**Trans-3-hydroxy-L-proline dehydratase (L3HYPDH), Gallus gallus**

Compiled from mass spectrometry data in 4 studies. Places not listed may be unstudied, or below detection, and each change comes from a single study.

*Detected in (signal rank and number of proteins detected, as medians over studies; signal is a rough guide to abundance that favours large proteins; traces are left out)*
DT40 cells — rank 2500 of 6100 (1 study)
chondrogenic micromass culture — rank 3000 of 5900 (1 study)
liver — rank 3200 of 5300 (1 study)
brain — rank 4200 of 6300 (1 study)

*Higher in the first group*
day 15 vs day 1 of chondrogenic culture [chondrogenic micromass cultures from chicken embryonic limb bud chondroprogenitor cells]: 4.9-fold (n=3)
day 6 vs day 1 of chondrogenic culture [chondrogenic micromass cultures from chicken embryonic limb bud chondroprogenitor cells]: 6-fold (n=3)